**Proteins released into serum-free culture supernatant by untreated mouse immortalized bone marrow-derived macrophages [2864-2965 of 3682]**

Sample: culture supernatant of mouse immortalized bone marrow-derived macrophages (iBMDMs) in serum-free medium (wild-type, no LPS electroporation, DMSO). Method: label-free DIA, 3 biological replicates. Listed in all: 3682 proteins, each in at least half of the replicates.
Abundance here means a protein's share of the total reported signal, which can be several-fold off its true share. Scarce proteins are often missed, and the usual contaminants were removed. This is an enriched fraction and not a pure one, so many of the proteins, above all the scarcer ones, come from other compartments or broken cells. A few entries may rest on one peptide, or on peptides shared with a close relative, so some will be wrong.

{"gene_name": "Raet1d", "name": "Retinoic acid early-inducible protein 1-delta", "amount (ppm)": 16, "found_in": "2/3", "usual_location": "cell membrane"}
{"gene_name": "Pomp", "name": "Proteasome maturation protein", "amount (ppm)": 16, "found_in": "3/3", "usual_location": "cytoplasm and cytosol"}
{"gene_name": "Tbc1d10b", "name": "TBC1 domain family member 10B", "amount (ppm)": 16, "found_in": "3/3", "usual_location": "cytoplasm"}
{"gene_name": "Stx7", "name": "Syntaxin-7", "amount (ppm)": 16, "found_in": "3/3", "usual_location": "early endosome membrane"}
{"gene_name": "Mark2", "name": "Serine/threonine-protein kinase MARK2", "amount (ppm)": 16, "found_in": "3/3", "usual_location": "cell membrane and lateral cell membrane"}
{"gene_name": "Pccb", "name": "Propionyl-CoA carboxylase beta chain, mitochondrial", "amount (ppm)": 16, "found_in": "3/3", "usual_location": "mitochondrion"}
{"gene_name": "Fdxr", "name": "NADPH:adrenodoxin oxidoreductase, mitochondrial", "amount (ppm)": 16, "found_in": "3/3", "usual_location": "mitochondrion"}
{"gene_name": "Acot2", "name": "Acyl-coenzyme A thioesterase 2, mitochondrial", "amount (ppm)": 16, "found_in": "3/3", "usual_location": "mitochondrion"}
{"gene_name": "Telo2", "name": "Telomere length regulation protein TEL2 homolog", "amount (ppm)": 16, "found_in": "3/3", "usual_location": "cytoplasm and membrane"}
{"gene_name": "Pds5a", "name": "Sister chromatid cohesion protein PDS5 homolog A", "amount (ppm)": 16, "found_in": "3/3", "usual_location": "nucleus"}
{"gene_name": "Scamp1", "name": "Secretory carrier-associated membrane protein 1", "amount (ppm)": 16, "found_in": "3/3", "usual_location": "Golgi and recycling endosome membrane"}
{"gene_name": "Ufsp2", "name": "Ufm1-specific protease 2", "amount (ppm)": 16, "found_in": "2/3", "usual_location": "endoplasmic reticulum and cytoplasm"}
{"gene_name": "Rnf181", "name": "E3 ubiquitin-protein ligase RNF181", "amount (ppm)": 16, "found_in": "3/3", "usual_location": ""}
{"gene_name": "Irf5", "name": "Interferon regulatory factor 5", "amount (ppm)": 16, "found_in": "3/3", "usual_location": "cytoplasm and nucleus"}
{"gene_name": "Mnat1", "name": "CDK-activating kinase assembly factor MAT1", "amount (ppm)": 16, "found_in": "3/3", "usual_location": "nucleus"}
{"gene_name": "Mrpl2", "name": "Large ribosomal subunit protein uL2m", "amount (ppm)": 16, "found_in": "3/3", "usual_location": "mitochondrion"}
{"gene_name": "Celf1", "name": "CUGBP Elav-like family member 1", "amount (ppm)": 16, "found_in": "3/3", "usual_location": "nucleus and cytoplasm"}
{"gene_name": "Hmox1", "name": "Heme oxygenase 1", "amount (ppm)": 16, "found_in": "3/3", "usual_location": "endoplasmic reticulum"}
{"gene_name": "Rpp30", "name": "Ribonuclease P protein subunit p30", "amount (ppm)": 16, "found_in": "3/3", "usual_location": "nucleus and nucleolus"}
{"gene_name": "Dcun1d1", "name": "DCN1-like protein 1", "amount (ppm)": 16, "found_in": "3/3", "usual_location": "nucleus and cytoplasm"}
{"gene_name": "Coro2a", "name": "Coronin-2A", "amount (ppm)": 16, "found_in": "3/3", "usual_location": ""}
{"gene_name": "Chkb", "name": "Choline/ethanolamine kinase", "amount (ppm)": 16, "found_in": "3/3", "usual_location": ""}
{"gene_name": "Wdr43", "name": "WD repeat-containing protein 43", "amount (ppm)": 16, "found_in": "3/3", "usual_location": "nucleus and nucleolus"}
{"gene_name": "Mrps5", "name": "Small ribosomal subunit protein uS5m", "amount (ppm)": 16, "found_in": "3/3", "usual_location": "mitochondrion"}
{"gene_name": "Tom1", "name": "Target of Myb1 membrane trafficking protein", "amount (ppm)": 16, "found_in": "2/3", "usual_location": "cytoplasm and endosome membrane"}
{"gene_name": "Q9D7E4", "name": "UPF0449 protein C19orf25 homolog", "amount (ppm)": 16, "found_in": "2/3", "usual_location": ""}
{"gene_name": "Rnf126", "name": "E3 ubiquitin-protein ligase RNF126", "amount (ppm)": 16, "found_in": "2/3", "usual_location": "cytoplasm and nucleus"}
{"gene_name": "Srp19", "name": "Signal recognition particle 19 kDa protein", "amount (ppm)": 16, "found_in": "3/3", "usual_location": ""}
{"gene_name": "Dph3", "name": "Diphthamide biosynthesis protein 3", "amount (ppm)": 15, "found_in": "2/3", "usual_location": "cytoplasm and nucleus"}
{"gene_name": "Ciao2a", "name": "Cytosolic iron-sulfur assembly component 2A", "amount (ppm)": 15, "found_in": "3/3", "usual_location": "cytoplasm"}
{"gene_name": "Slirp", "name": "SRA stem-loop-interacting RNA-binding protein, mitochondrial", "amount (ppm)": 15, "found_in": "3/3", "usual_location": "mitochondrion and nucleus"}
{"gene_name": "Dpp9", "name": "Dipeptidyl peptidase 9", "amount (ppm)": 15, "found_in": "3/3", "usual_location": "cytoplasm and cytosol"}
{"gene_name": "Tmed7", "name": "Transmembrane p24 trafficking protein 7", "amount (ppm)": 15, "found_in": "3/3", "usual_location": ""}
{"gene_name": "Sympk", "name": "Symplekin", "amount (ppm)": 15, "found_in": "3/3", "usual_location": "cytoplasm and cytoskeleton"}
{"gene_name": "Dus2", "name": "tRNA-dihydrouridine(20) synthase [NAD(P)+]-like", "amount (ppm)": 15, "found_in": "3/3", "usual_location": "cytoplasm and endoplasmic reticulum"}
{"gene_name": "Dlgap4", "name": "Disks large-associated protein 4", "amount (ppm)": 15, "found_in": "3/3", "usual_location": "membrane"}
{"gene_name": "Gga1", "name": "ADP-ribosylation factor-binding protein GGA1", "amount (ppm)": 15, "found_in": "3/3", "usual_location": "Golgi and endosome membrane"}
{"gene_name": "Gabpa", "name": "GA-binding protein alpha chain", "amount (ppm)": 15, "found_in": "3/3", "usual_location": "nucleus"}
{"gene_name": "Nedd4l", "name": "E3 ubiquitin-protein ligase NEDD4-like", "amount (ppm)": 15, "found_in": "2/3", "usual_location": "cytoplasm and Golgi"}
{"gene_name": "Kti12", "name": "Protein KTI12 homolog", "amount (ppm)": 15, "found_in": "3/3", "usual_location": ""}
{"gene_name": "Rcc1l", "name": "RCC1-like G exchanging factor-like protein", "amount (ppm)": 15, "found_in": "3/3", "usual_location": "mitochondrion"}
{"gene_name": "Stag2", "name": "Cohesin subunit SA-2", "amount (ppm)": 15, "found_in": "3/3", "usual_location": "nucleus and chromosome"}
{"gene_name": "Stx12", "name": "Syntaxin-12", "amount (ppm)": 15, "found_in": "3/3", "usual_location": "endosome membrane and Golgi"}
{"gene_name": "Capns1", "name": "Calpain small subunit 1", "amount (ppm)": 15, "found_in": "3/3", "usual_location": "cytoplasm and cell membrane"}
{"gene_name": "Tlr2", "name": "Toll-like receptor 2", "amount (ppm)": 15, "found_in": "3/3", "usual_location": "cell membrane and cytoplasmic vesicle"}
{"gene_name": "Mrpl3", "name": "Large ribosomal subunit protein uL3m", "amount (ppm)": 15, "found_in": "2/3", "usual_location": "mitochondrion"}
{"gene_name": "Sdad1", "name": "Protein SDA1 homolog", "amount (ppm)": 15, "found_in": "3/3", "usual_location": "nucleus and nucleolus"}
{"gene_name": "Vps26c", "name": "Vacuolar protein sorting-associated protein 26C", "amount (ppm)": 15, "found_in": "2/3", "usual_location": "endosome"}
{"gene_name": "Cert1", "name": "Ceramide transfer protein", "amount (ppm)": 15, "found_in": "3/3", "usual_location": "cytoplasm and Golgi"}
{"gene_name": "Ankrd44", "name": "Serine/threonine-protein phosphatase 6 regulatory ankyrin repeat subunit B", "amount (ppm)": 15, "found_in": "3/3", "usual_location": ""}
{"gene_name": "Prpf38a", "name": "Pre-mRNA-splicing factor 38A", "amount (ppm)": 15, "found_in": "3/3", "usual_location": "nucleus"}
{"gene_name": "Polr2l", "name": "DNA-directed RNA polymerases I, II, and III subunit RPABC5", "amount (ppm)": 15, "found_in": "2/3", "usual_location": "nucleus and nucleolus"}
{"gene_name": "Mrps23", "name": "Small ribosomal subunit protein mS23", "amount (ppm)": 15, "found_in": "3/3", "usual_location": "mitochondrion"}
{"gene_name": "Ahsa2", "name": "Activator of 90 kDa heat shock protein ATPase homolog 2", "amount (ppm)": 15, "found_in": "3/3", "usual_location": ""}
{"gene_name": "Lims1", "name": "LIM and senescent cell antigen-like-containing domain protein 1", "amount (ppm)": 15, "found_in": "3/3", "usual_location": "cell junction and focal adhesion"}
{"gene_name": "Nek7", "name": "Serine/threonine-protein kinase Nek7", "amount (ppm)": 15, "found_in": "3/3", "usual_location": "nucleus and cytoplasm"}
{"gene_name": "Txnl4a", "name": "Thioredoxin-like protein 4A", "amount (ppm)": 15, "found_in": "2/3", "usual_location": "nucleus"}
{"gene_name": "Chchd10", "name": "Coiled-coil-helix-coiled-coil-helix domain containing 10", "amount (ppm)": 15, "found_in": "2/3", "usual_location": ""}
{"gene_name": "Ripk2", "name": "Receptor-interacting serine/threonine-protein kinase 2", "amount (ppm)": 15, "found_in": "3/3", "usual_location": "cytoplasm and cell membrane"}
{"gene_name": "Plk1", "name": "Serine/threonine-protein kinase PLK1", "amount (ppm)": 15, "found_in": "3/3", "usual_location": "nucleus and chromosome"}
{"gene_name": "Nelfb", "name": "Negative elongation factor B", "amount (ppm)": 15, "found_in": "3/3", "usual_location": ""}
{"gene_name": "Rbbp9", "name": "Serine hydrolase RBBP9", "amount (ppm)": 15, "found_in": "3/3", "usual_location": ""}
{"gene_name": "Noc4l", "name": "Nucleolar complex protein 4 homolog", "amount (ppm)": 15, "found_in": "3/3", "usual_location": "nucleus and nucleolus"}
{"gene_name": "Pkig", "name": "cAMP-dependent protein kinase inhibitor gamma", "amount (ppm)": 15, "found_in": "3/3", "usual_location": ""}
{"gene_name": "Nectin2", "name": "Nectin-2", "amount (ppm)": 15, "found_in": "3/3", "usual_location": "cell membrane"}
{"gene_name": "Ngdn", "name": "Neuroguidin", "amount (ppm)": 15, "found_in": "3/3", "usual_location": "nucleus and nucleolus"}
{"gene_name": "Xpnpep3", "name": "Xaa-Pro aminopeptidase 3", "amount (ppm)": 15, "found_in": "3/3", "usual_location": "mitochondrion and cytoplasm"}
{"gene_name": "Commd2", "name": "COMM domain-containing protein 2", "amount (ppm)": 15, "found_in": "3/3", "usual_location": "cytoplasm"}
{"gene_name": "Egln1", "name": "Egl nine homolog 1", "amount (ppm)": 15, "found_in": "3/3", "usual_location": "cytoplasm and nucleus"}
{"gene_name": "Pgam5", "name": "Serine/threonine-protein phosphatase PGAM5, mitochondrial", "amount (ppm)": 14, "found_in": "3/3", "usual_location": "mitochondrion"}
{"gene_name": "Tomm40", "name": "Mitochondrial import receptor subunit TOM40 homolog", "amount (ppm)": 14, "found_in": "3/3", "usual_location": "mitochondrion"}
{"gene_name": "Herc4", "name": "Probable E3 ubiquitin-protein ligase HERC4", "amount (ppm)": 14, "found_in": "3/3", "usual_location": "cytoplasm and cytosol"}
{"gene_name": "Hspbap1", "name": "HSPB1-associated protein 1", "amount (ppm)": 14, "found_in": "3/3", "usual_location": "cytoplasm"}
{"gene_name": "Timm10", "name": "Mitochondrial import inner membrane translocase subunit Tim10", "amount (ppm)": 14, "found_in": "3/3", "usual_location": "mitochondrion"}
{"gene_name": "Cttn", "name": "Src substrate cortactin", "amount (ppm)": 14, "found_in": "3/3", "usual_location": "cytoplasm and cytoskeleton"}
{"gene_name": "Kctd12", "name": "BTB/POZ domain-containing protein KCTD12", "amount (ppm)": 14, "found_in": "2/3", "usual_location": "presynaptic cell membrane and postsynaptic cell membrane"}
{"gene_name": "Ciao2b", "name": "Cytosolic iron-sulfur assembly component 2B", "amount (ppm)": 14, "found_in": "2/3", "usual_location": "nucleus and cytoplasm"}
{"gene_name": "Cetn2", "name": "Centrin-2", "amount (ppm)": 14, "found_in": "2/3", "usual_location": "cytoplasm and cytoskeleton"}
{"gene_name": "Rad51", "name": "DNA repair protein RAD51 homolog 1", "amount (ppm)": 14, "found_in": "2/3", "usual_location": "nucleus and cytoplasm"}
{"gene_name": "Ubac1", "name": "Ubiquitin-associated domain-containing protein 1", "amount (ppm)": 14, "found_in": "2/3", "usual_location": "cytoplasm"}
{"gene_name": "Kyat3", "name": "Kynurenine--oxoglutarate transaminase 3", "amount (ppm)": 14, "found_in": "3/3", "usual_location": ""}
{"gene_name": "Engase", "name": "Cytosolic endo-beta-N-acetylglucosaminidase", "amount (ppm)": 14, "found_in": "3/3", "usual_location": "cytoplasm and cytosol"}
{"gene_name": "Hdac10", "name": "Polyamine deacetylase HDAC10", "amount (ppm)": 14, "found_in": "3/3", "usual_location": "cytoplasm and nucleus"}
{"gene_name": "Setd3", "name": "Actin-histidine N-methyltransferase", "amount (ppm)": 14, "found_in": "3/3", "usual_location": "cytoplasm and nucleus"}
{"gene_name": "Shcbp1", "name": "SHC SH2 domain-binding protein 1", "amount (ppm)": 14, "found_in": "3/3", "usual_location": "midbody and cytoplasm"}
{"gene_name": "Chaf1a", "name": "Chromatin assembly factor 1 subunit A", "amount (ppm)": 14, "found_in": "3/3", "usual_location": "nucleus"}
{"gene_name": "Parp4", "name": "Protein mono-ADP-ribosyltransferase PARP4", "amount (ppm)": 14, "found_in": "3/3", "usual_location": "cytoplasm and nucleus"}
{"gene_name": "Agps", "name": "Alkyldihydroxyacetonephosphate synthase, peroxisomal", "amount (ppm)": 14, "found_in": "3/3", "usual_location": "peroxisome"}
{"gene_name": "Appl1", "name": "DCC-interacting protein 13-alpha", "amount (ppm)": 14, "found_in": "3/3", "usual_location": "early endosome membrane and nucleus"}
{"gene_name": "Sh3pxd2b", "name": "SH3 and PX domain-containing protein 2B", "amount (ppm)": 14, "found_in": "3/3", "usual_location": "cytoplasm and cell projection"}
{"gene_name": "Sorbs1", "name": "Sorbin and SH3 domain-containing protein 1", "amount (ppm)": 14, "found_in": "3/3", "usual_location": "cell junction and adherens junction"}
{"gene_name": "Tyw5", "name": "tRNA wybutosine-synthesizing protein 5", "amount (ppm)": 14, "found_in": "3/3", "usual_location": ""}
{"gene_name": "Selenbp1", "name": "Methanethiol oxidase", "amount (ppm)": 14, "found_in": "3/3", "usual_location": "nucleus and cytoplasm"}
{"gene_name": "Ddx56", "name": "Probable ATP-dependent RNA helicase DDX56", "amount (ppm)": 14, "found_in": "3/3", "usual_location": "nucleus and nucleolus"}
{"gene_name": "Rasa1", "name": "RAS p21 protein activator 1", "amount (ppm)": 14, "found_in": "3/3", "usual_location": ""}
{"gene_name": "Otud4", "name": "OTU domain-containing protein 4", "amount (ppm)": 14, "found_in": "3/3", "usual_location": "cytoplasm and nucleus"}
{"gene_name": "Cyc1", "name": "Cytochrome c1, heme protein, mitochondrial", "amount (ppm)": 14, "found_in": "3/3", "usual_location": "mitochondrion"}
{"gene_name": "Ifi207", "name": "Interferon activated gene 207", "amount (ppm)": 14, "found_in": "3/3", "usual_location": ""}
{"gene_name": "Gadd45gip1", "name": "Large ribosomal subunit protein mL64", "amount (ppm)": 14, "found_in": "3/3", "usual_location": "mitochondrion and nucleus"}
{"gene_name": "Sirt1", "name": "NAD-dependent protein deacetylase sirtuin-1", "amount (ppm)": 14, "found_in": "3/3", "usual_location": "nucleus and pml body"}
{"gene_name": "Impact", "name": "Protein IMPACT", "amount (ppm)": 14, "found_in": "3/3", "usual_location": "cytoplasm"}
{"gene_name": "Commd1", "name": "COMM domain-containing protein 1", "amount (ppm)": 14, "found_in": "3/3", "usual_location": "nucleus and cytoplasm"}